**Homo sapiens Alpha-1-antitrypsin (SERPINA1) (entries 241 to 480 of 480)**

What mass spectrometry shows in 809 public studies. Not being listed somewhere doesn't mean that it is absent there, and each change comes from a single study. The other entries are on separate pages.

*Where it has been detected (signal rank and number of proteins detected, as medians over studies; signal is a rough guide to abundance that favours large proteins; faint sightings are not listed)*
• cerebellum	rank 340 of 3500 (4 studies, 180 to 940)
• articular cartilage superficial zone	rank 65 of 120 (1 study)
• articular cartilage middle zone	rank 62 of 110 (1 study)
• small airway	rank 310 of 2600 (1 study)
• kidney tubules	rank 420 of 5000 (1 study)
• neural retina	rank 180 of 810 (1 study)
• subplate	rank 180 of 830 (1 study)
• blood platelets	rank 330 of 2600 (4 studies, 83 to 400)
• striatum	rank 190 of 840 (1 study)
• endometrium	rank 410 of 4000 (1 study)
• white matter	rank 340 of 2600 (5 studies, 220 to 790)
• sperm	rank 380 of 3100 (4 studies, 130 to 2300)
• acute myeloid leukemia cells	rank 460 of 4300 (1 study)
• hepatocytes	rank 430 of 3500 (7 studies, 110 to 780)
• HepaRG cells	rank 340 of 2100 (2 studies, 190 to 490)
• hippocampus	rank 470 of 4100 (3 studies, 340 to 510)
• leukocytes	rank 230 of 880 (1 study)
• high-grade glioma	rank 450 of 3500 (2 studies, 270 to 640)
• naive T cells	rank 570 of 5400 (1 study)
• cerebral cortex	rank 530 of 4600 (6 studies, 58 to 1100)
• temporal cortex	rank 570 of 4800 (2 studies, 500 to 640)
• infected red blood cells (Plasmodium falciparum with Homo sapiens)	rank 360 of 1900 (1 study)
• monocytes	rank 500 of 3400 (2 studies, 490 to 500)
• dentate gyrus	rank 620 of 4900 (1 study)
• intracranial artery	rank 200 of 420 (1 study)
• gastric tumor tissue immune cells	rank 400 of 1600 (1 study)
• substantia nigra	rank 690 of 4800 (3 studies, 380 to 2200)
• umbilical artery	rank 230 of 500 (1 study)
• mobilized peripheral blood CD34+ cells	rank 980 of 8300 (1 study)
• iris	rank 570 of 2800 (1 study)
• retina	rank 720 of 4100 (2 studies, 140 to 1300)
• memory T cells	rank 880 of 5500 (1 study)
• leukemic stem/progenitor cells	rank 1100 of 7800 (1 study)
• monocytes (Homo sapiens with Zika virus)	rank 670 of 2800 (1 study)
• esophageal epithelium	rank 630 of 2500 (1 study)
• prefrontal cortex	rank 540 of 1600 (3 studies, 89 to 940)
• CD34+ bone marrow cells	rank 860 of 4100 (1 study)
• skin tumor	rank 1100 of 6500 (1 study)
• gastric tumor tissue	rank 530 of 1500 (1 study)
• lung airway cells	rank 550 of 1500 (1 study)
• brain parenchyma	rank 370 of 570 (1 study)
• lens	rank 560 of 980 (1 study)
• testis	rank 1200 of 3900 (2 studies)
• epidermis	rank 920 of 2300 (3 studies, 240 to 1100)
• placental villi (Homo sapiens with Zika virus)	rank 1100 of 3200 (1 study)
• sweat	rank 620 of 920 (2 studies, 600 to 630)
• CD4+CCR6+ T cells	rank 1500 of 5000 (1 study)
• duodenum	rank 770 of 1200 (1 study)
• mammary xenograft tumor (Homo sapiens with Mus musculus)	rank 2200 of 8100 (1 study)
• placental villi	rank 1400 of 3200 (1 study)
• motor cortex	rank 1400 of 3000 (1 study)
• Huh7 cells (Homo sapiens with Severe acute respiratory syndrome coronavirus 2)	rank 1700 of 4200 (1 study)
• jejunal enterocytes	rank 2200 of 6200 (1 study)
• bone marrow reticulocytes	rank 1200 of 1700 (1 study)
• chronic lymphocytic leukemia cells	rank 1700 of 3000 (1 study)
• hepatic stellate cells	rank 2500 of 6400 (1 study)
• intermediate monocytes	rank 2000 of 4100 (1 study)
• bone marrow plasma cells	rank 2200 of 4900 (2 studies, 2000 to 2500)
• jejunal enteroids	rank 2800 of 6700 (1 study)
• Purkinje cells	rank 2200 of 3400 (1 study)

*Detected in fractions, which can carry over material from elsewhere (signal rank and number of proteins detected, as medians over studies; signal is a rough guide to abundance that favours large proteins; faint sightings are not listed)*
• dental calculus, insoluble fraction (microbial community with Homo sapiens)	rank 1 of 290 (1 study)
• HepG2 cells, culture medium	rank 2 of 1100 (1 study)
• kidney machine perfusate, depleted of abundant proteins	rank 2 of 600 (1 study)
• primary hepatocytes, culture medium	rank 3 of 870 (1 study)
• blood plasma, extracellular vesicles (Homo sapiens with Leishmania infantum)	rank 3 of 300 (1 study)
• amniotic fluid, extracellular vesicles	rank 14 of 3400 (3 studies, 8 to 27)
• wastewater, soluble fraction (Homo sapiens with Sus scrofa with Gallus gallus with Bos taurus with Rattus norvegicus with Mus musculus)	rank 6 of 620 (1 study)
• ascites, soluble fraction	rank 5 of 380 (1 study)
• blood plasma, perchloric acid-soluble fraction	rank 8 of 660 (1 study)
• blood plasma, low molecular weight peptides	rank 2 of 26 (1 study)
• lung, soluble fraction	rank 19 of 2300 (1 study)
• bronchoalveolar lavage fluid, depleted of abundant proteins	rank 15 of 1200 (2 studies, 3 to 27)
• retina, lysis buffer extract	rank 29 of 4400 (1 study)
• platelets, secretome	rank 20 of 1900 (1 study)
• ascites, extracellular vesicles	rank 19 of 1600 (2 studies, 15 to 23)
• ascites, depleted of abundant proteins	rank 10 of 420 (1 study)
• blood plasma, HDL	rank 7 of 200 (1 study)
• blood serum, extracellular vesicles (Homo sapiens with Mycobacterium tuberculosis)	rank 10 of 390 (1 study)
• skin, cellular extract	rank 20 of 1500 (1 study)
• cerebrospinal fluid, extracellular vesicles	rank 26 of 1300 (1 study)
• blood serum, pH 7 aqueous phase fraction	rank 10 of 170 (1 study)
• aortic valve, extracellular vesicles	rank 23 of 900 (1 study)
• urine, extracellular vesicles	rank 28 of 1000 (12 studies, middle half 12 to 88)
• blood plasma, extracellular vesicles (Mus musculus with Homo sapiens with Plasmodium vivax)	rank 14 of 250 (1 study)
• carotid atherosclerotic plaque, extracellular vesicles	rank 29 of 980 (2 studies, 12 to 46)
• stomach, ultrafiltrate below 10 kDa	rank 41 of 1700 (1 study)
• blood plasma, extracellular vesicles (Homo sapiens with Mycobacterium tuberculosis)	rank 12 of 140 (1 study)
• blood serum, extracellular vesicles	rank 24 of 580 (2 studies, 10 to 39)
• left ventricle, extracellular matrix	rank 14 of 190 (1 study)
• leukocyte- and platelet-rich fibrin, culture medium	rank 31 of 900 (1 study)
• blood serum, pH 3 aqueous phase fraction	rank 12 of 130 (1 study)
• hemodialysis filter membrane eluate, eluate	rank 35 of 1000 (1 study)
• atherosclerotic plaque, culture medium	rank 26 of 470 (1 study)
• cerebrospinal fluid, depleted of abundant proteins	rank 33 of 750 (3 studies, 7 to 220)
• retina, RIPA buffer extract	rank 82 of 4600 (1 study)
• gastric mucus, mucus	rank 38 of 970 (1 study)
• aorta, whole extract	rank 43 of 1200 (1 study)
• blood serum, depleted of abundant proteins	rank 26 of 430 (18 studies, middle half 14 to 38)
• blood plasma, extracellular vesicles	rank 35 of 740 (15 studies, middle half 18 to 61)
• breast milk, milk serum	rank 19 of 200 (1 study)
• feces, insoluble pellet (microbial community with Homo sapiens)	rank 11 of 67 (1 study)
• blood serum, pH 11 aqueous phase fraction	rank 19 of 180 (1 study)
• blood plasma, depleted of abundant proteins	rank 34 of 510 (37 studies, middle half 11 to 44)
• wound fluid, peptide fraction (<30 kDa filtrate)	rank 47 of 840 (1 study)
• breast adipose tissue, extracellular vesicles	rank 77 of 2300 (1 study)
• dermis, salt-extractable matrix	rank 43 of 640 (1 study)
• musculoskeletal amyloidoma, Congo red-positive regions	rank 28 of 260 (1 study)
• pericardial fluid, depleted of abundant proteins	rank 36 of 380 (1 study)
• aortic valve, core matrisome extract	rank 51 of 740 (1 study)
• placenta, culture medium	rank 38 of 360 (1 study)
• lung, insoluble fraction	rank 75 of 1400 (1 study)
• blood serum, pH 3 detergent phase fraction	rank 25 of 140 (1 study)
• aorta, anion exchange early peak	rank 74 of 1200 (1 study)
• appendix, lysosome-enriched fraction	rank 100 of 2100 (1 study)
• aorta, heparin cation exchange peak	rank 95 of 1900 (1 study)
• blood serum, peptide fraction	rank 26 of 140 (1 study)
• aqueous humor, depleted of abundant proteins	rank 51 of 530 (1 study)
• aorta, anion exchange late peak	rank 77 of 1200 (1 study)
• frontal cortex, aggregate-depleted supernatant	rank 88 of 1500 (1 study)
• cerebrospinal fluid, bead-enriched fraction	rank 71 of 880 (1 study)
• platelet-rich fibrin bioink secretome, secretome	rank 28 of 130 (1 study)
• platelet releasate, secreted proteins	rank 32 of 170 (1 study)
• placenta, extracellular matrix	rank 82 of 1100 (1 study)
• bone marrow, extracellular vesicles	rank 80 of 950 (1 study)
• wound fluid, peptides below 30 kDa	rank 28 of 110 (1 study)
• blood serum, pH 7 detergent phase fraction	rank 36 of 170 (1 study)
• liver, microsomes	rank 170 of 3800 (1 study)
• white matter, extracellular vesicles	rank 160 of 3500 (1 study)
• hippocampus, lysis buffer extract	rank 190 of 4300 (1 study)
• cord blood plasma, depleted of abundant proteins	rank 41 of 140 (1 study)
• hippocampus, RIPA buffer extract	rank 240 of 4200 (1 study)
• liver, S9 fraction	rank 110 of 850 (1 study)
• urine, light chain extract	rank 50 of 160 (1 study)
• spinal cord, synaptoneurosomes	rank 300 of 5500 (1 study)
• metastatic melanoma tissue, extracellular vesicles	rank 320 of 6000 (1 study)
• omentum, extracellular matrix	rank 120 of 730 (1 study)
• lung, extracellular matrix	rank 81 of 320 (1 study)
• saliva, extracellular vesicles	rank 140 of 900 (2 studies)
• palmar fascia, decellularized extracellular matrix	rank 110 of 430 (1 study)
• liver, RIPA-soluble fraction	rank 250 of 2200 (1 study)
• liver, low-speed pellet	rank 320 of 3600 (1 study)
• skin, soluble ECM extract	rank 160 of 700 (1 study)
• Brodmann area 39 cortex, sarkosyl-insoluble fraction	rank 210 of 1200 (1 study)
• salivary pellicle, pellicle	rank 130 of 450 (1 study)
• skin, amyloid fibril extract	rank 270 of 1900 (1 study)
• breast, extracellular matrix	rank 150 of 540 (1 study)
• neutrophils, cytosol	rank 250 of 1500 (1 study)
• substantia nigra pars compacta, neuromelanin granules	rank 230 of 1200 (1 study)
• cerebral cortex, synaptoneurosomes	rank 590 of 5400 (1 study)
• angular gyrus, Sarkosyl-soluble fraction	rank 530 of 4000 (1 study)
• endometrial tumor, extracellular vesicles	rank 250 of 900 (1 study)
• glomerulus, cellular fraction	rank 410 of 2300 (1 study)
• retinal pigment epithelium, mitochondria-enriched fraction	rank 560 of 4100 (1 study)
• liver, RIPA-insoluble fraction	rank 380 of 1600 (1 study)
• substantia nigra, neuromelanin granules	rank 440 of 1800 (1 study)
• plasma cells, cell surface	rank 750 of 3500 (1 study)
• angular gyrus, sarkosyl-insoluble fraction	rank 1700 of 7500 (1 study)

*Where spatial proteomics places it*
• nucleus (UniProt gives secreted and endoplasmic reticulum)	NCI-H1975 cells, NCI-H727 cells

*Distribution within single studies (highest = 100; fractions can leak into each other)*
• hepatocytes 100, Kupffer cells 29, hepatic stellate cells 1
• white adipose tissue 100, stromal vascular fraction 16, adipocytes 8
• fractions of blood plasma: whole 100, extracellular vesicles 78, depleted of abundant proteins 10
• gastric tumor stroma 100, gastric tumor tissue immune cells 40, gastric tumor tissue 27
• dermal interstitial fluid 100, blood plasma 81, red blood cells 1
• fractions of aorta: whole extract 100, anion exchange early peak 69, anion exchange late peak 49
• fractions of aorta: whole extract 100, heparin cation exchange peak 30, anion exchange late peak 29

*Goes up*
• Crohn's disease affected area vs control, in ascending colon biopsies from pediatric patients: 1.9-fold (n=32)
• ulcerative colitis affected area vs control, in ascending colon biopsies from pediatric patients: 1.5-fold (n=30)
• ARDS vs healthy control, in sorted CD14++CD16- classical blood monocytes of adults: 17-fold (n=4)
• 23 h after inhaled allergen challenge vs baseline, in blood plasma of adults with allergic asthma: 1.6-fold (n=30)
• bacterial infection vs viral infection, in blood plasma of children, depleted of 12 abundant proteins: 1.8-fold (n=38)
• MIS-C acute stage vs febrile viral infection, in blood plasma of children: 1.7-fold (n=16)
• dilated cardiomyopathy vs healthy controls, in blood plasma of adult humans depleted of 14 abundant proteins: 1.8-fold (n=25)
• severe vs mild COVID-19, in extracellular vesicles isolated from human blood plasma: 2.1-fold (n=8)
• gastric carcinoma after surgery vs healthy controls, in low molecular weight protein fraction of human serum: 1.6-fold (n=13)
• COVID-19 patients vs healthy controls, in high-abundance-protein-depleted serum from adult humans: 1.6-fold (n=7)
• first postoperative day vs before surgery, in serum of patients undergoing elective major surgery: 1.6-fold (n=20)
• ARDS vs healthy controls, in serum from human adults: 1.6-fold (n=5)
• ventilator-associated pneumonia vs healthy controls, in serum from human adults: 1.5-fold (n=4)
• 0.1% blood spike-in vs no blood, in cerebrospinal fluid from human donors: 2.9-fold (n=4)
• 1% blood spike-in vs no blood, in cerebrospinal fluid from human donors: 13-fold (n=4)
• serum-free substitute vs fetal bovine serum at seeding, 1 week culture, in 3D spheroids of primary human hepatocytes: 1.9-fold (n=4)
• serum-free substitute vs fetal bovine serum at seeding, 2 weeks culture, in 3D spheroids of primary human hepatocytes: 2-fold (n=4)
• serum-free substitute vs fetal bovine serum at seeding, 3 weeks culture, in 3D spheroids of primary human hepatocytes: 1.5-fold (n=4)
• Crohn's disease vs healthy control, in intestinal biopsies (ileum or colon) from newly diagnosed, treatment-naive patients and healthy controls: 1.9-fold (n=67)
• basal-out suspension culture vs Matrigel culture, both in differentiation medium for 6 days, in human jejunal enteroids derived from adult stem cells: 6.5-fold (n=4)
• acinar cell carcinoma vs normal, in formalin-fixed paraffin-embedded pancreas tissue from people: 1.6-fold (n=9)
• pancreatoblastoma vs normal, in formalin-fixed paraffin-embedded pancreas tissue from people: 1.8-fold (n=9)
• pancreatic ductal adenocarcinoma vs normal, in formalin-fixed paraffin-embedded pancreas tissue from people: 3.1-fold (n=9)
• Parkinson's disease vs aged controls without neurological disease, in prefrontal cortex grey matter (Brodmann area 9) of adult men: 6.4-fold (n=14)
• periodontitis vs periodontally healthy, in whole saliva of adults aged 55-64 years: 1.8-fold (n=15)
• periprosthetic joint infection vs non-infectious arthroplasty failure, in sonicate fluid from arthroplasty components removed at revision surgery from people: 1.6-fold (n=24)
• CKD stage 3 vs healthy controls, in urine of adult people: 12-fold (n=6)
• CKD stage 5 vs healthy controls, in urine of adult people: 13-fold (n=6)
• Crohn's disease vs healthy controls, in urine of human adults: 1.5-fold (n=50)
• recipients 4 weeks after transplantation vs donors before transplantation, in urine of people in living kidney transplantation: 2.1-fold (n=23)
• fibroid vs myometrium, in uterine fibroid tissue from women undergoing surgery vs uterine myometrium tissue from women undergoing surgery for uterine fibroids: 1.4-fold (n=39)
• reconditioning with whole blood vs decellularized, in tissue-engineered human veins: 6.2-fold (n=15)
• osteoblastic vs osteolytic prostate cancer bone metastasis, in decalcified lumbar vertebral cancellous bone from human cadavers: 1.6-fold (n=14)

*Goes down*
• MIS-C fully recovered vs MIS-C acute stage, in blood plasma of children: 2-fold (n=8)
• 1 month after liposomal amphotericin B treatment vs active disease before treatment, in plasma-derived extracellular vesicles from patients with visceral leishmaniasis: 6.6-fold (n=3, technical repeats)
• 3 months after liposomal amphotericin B treatment vs active disease before treatment, in plasma-derived extracellular vesicles from patients with visceral leishmaniasis: 5.5-fold (n=3, technical repeats)
• 7 days storage vs immediate processing, citrate tube, in large extracellular vesicles isolated from blood plasma of healthy adults: 4.2-fold (n=3)
• 4 months after COVID-19 vs acute phase, in serum from human adults depleted of abundant proteins: 11-fold (n=16)
• 3 months postpartum vs third trimester of pregnancy, in serum from mothers in a mother-infant cohort: 1.6-fold (n=22)
• triple-negative breast tumor vs matched adjacent non-tumor tissue, in surgically resected breast tissue from patients with triple-negative breast cancer: 7.3-fold (n=9)
• primary colorectal cancer tumour vs normal colon tissue, in formalin-fixed paraffin-embedded tissue from colorectal cancer patients: 1.7-fold (n=16)
• primary colorectal carcinoma vs normal adjacent mucosa, in colon tissue of patients with metastatic colorectal cancer: 3.2-fold (n=4)
• colorectal cancer tumor vs adjacent normal tissue, in colon tissue from colorectal cancer patients: 1.9-fold (n=45)
• colorectal adenocarcinoma vs matched benign colonic mucosa, in colorectal adenocarcinoma tissue of colorectal cancer patients vs colonic mucosa of colorectal cancer patients: 2.2-fold (n=15)
• low-dose deoxynivalenol vs DMSO vehicle, in differentiated human HepaRG hepatocyte-like cells: 8-fold (n=4)
• middle-dose deoxynivalenol vs DMSO vehicle, in differentiated human HepaRG hepatocyte-like cells: 13-fold (n=4)
• high-dose deoxynivalenol vs DMSO vehicle, in differentiated human HepaRG hepatocyte-like cells: 15-fold (n=4)
• lung adenocarcinoma vs matched adjacent normal lung, in surgically resected lung tissue from lung adenocarcinoma patients: 2.4-fold (n=22)
• lung tumor vs normal tumor-adjacent tissue, in lung tissue of non-small cell lung cancer patients: 1.6-fold (n=25)
• interleukin-6 plus diclofenac vs interleukin-6 alone (6 h), in primary human hepatocytes in culture: 1.7-fold (n=3)
• primary ciliary dyskinesia vs cystic fibrosis before therapy, in sputum of adults and adolescents: 1.6-fold (n=29)
• Sertoli cell only syndrome vs obstructive azoospermia with normal spermatogenesis, in formalin-fixed paraffin-embedded testis biopsies from men with azoospermia: 1.8-fold (n=9)

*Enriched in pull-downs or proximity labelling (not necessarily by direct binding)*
• streptolysin O pull-down vs GFP pull-down, 50% plasma, in pooled human plasma affinity-enriched on Strep-Tactin resin with a tagged bait: 2.2-fold (n=3, technical repeats)
• OxPAPC liposome pull-down vs PAPC liposome pull-down, CHAPS eluate, in streptavidin-bead pull-downs from pooled human blood plasma: 2-fold (n=3)
• OxPAPC liposome pull-down vs PAPC liposome pull-down, SDS eluate, in streptavidin-bead pull-downs from pooled human blood plasma: 4.9-fold (n=3)

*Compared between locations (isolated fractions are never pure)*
• anion exchange late peak vs protein extract, in guanidine-HCl extracts of thoracic aortic aneurysm tissue from patients: 1.9-fold lower (n=3)
• heparin cation exchange peak vs protein extract, in guanidine-HCl extracts of thoracic aortic aneurysm tissue from patients: 3.3-fold lower (n=4)
• EV-rich SEC fraction vs bulk protein SEC fraction, in Homo sapiens ascites: 7.9-fold lower (n=12)
• density fraction 4 (endo-lysosomal-enriched EVs) vs fraction 1 (plasma membrane-enriched EVs), in extracellular vesicles isolated by density gradient from postmortem brain tissue of individuals with Alzheimer's disease: 2.9-fold lower (n=8)
• density fraction 7 (mitochondria-enriched EVs) vs fraction 4 (endo-lysosomal-enriched EVs), in extracellular vesicles isolated by density gradient from postmortem brain tissue of individuals with Alzheimer's disease: 2-fold lower (n=8)
• density fraction 8 vs fraction 1, in extracellular vesicles isolated by density gradient from postmortem brain tissue of individuals with Alzheimer's disease: 4.5-fold lower (n=5)
• immune-enriched vs tumor-enriched cellular neighborhood, in archival FFPE triple-negative breast cancer tissue, laser-microdissected cellular neighborhoods: 5.8-fold higher (n=4)
• isolated cerebral vessels vs bulk cortical tissue, in cortical brain tissue of healthy adult humans: 2-fold lower (n=4)
• extracellular vesicles vs input CSF, in Homo sapiens cerebrospinal fluid: 4.1-fold lower (n=2, technical repeats)
• tumor cell regions vs cancer-associated fibroblast regions, in Homo sapiens: 3.7-fold lower (n=3)
• yellow vs red HAVOC partition, in FFPE IDH-wild-type glioblastoma tissue sections: 2.4-fold higher (n=3)
• hepatic stellate cells vs hepatocytes, in Homo sapiens: 150-fold lower (n=3)
• liver sinusoidal endothelial cells vs hepatocytes, in Homo sapiens: quantified only in Hepatocytes (n=3)
• low-density vs normal-density neutrophils, both from G-CSF-treated donors, in Homo sapiens: 1.9-fold lower (n=6)
• stroma vs tumor epithelium, in Homo sapiens: 5.1-fold higher (n=15)
• large EVs vs small EVs, both from non-demented controls, in Homo sapiens prefrontal cortex: 3.5-fold higher (n=3, technical repeats)
• red blood cells vs dermal interstitial fluid, in Homo sapiens: 130-fold lower (n=5)
• subacromial bursa vs supraspinatus tendon, in Homo sapiens: 2.3-fold lower (n=7)
• whole adipose tissue vs stromal vascular fraction, in Homo sapiens: 5.3-fold higher (n=7)

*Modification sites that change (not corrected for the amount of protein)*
• K359 ubiquitylation (GlyGly on lysine) (P01009): atrial fibrillation vs sinus rhythm, in left atrial appendage tissue of patients undergoing cardiac valve surgery: 2.2-fold lower (n=3)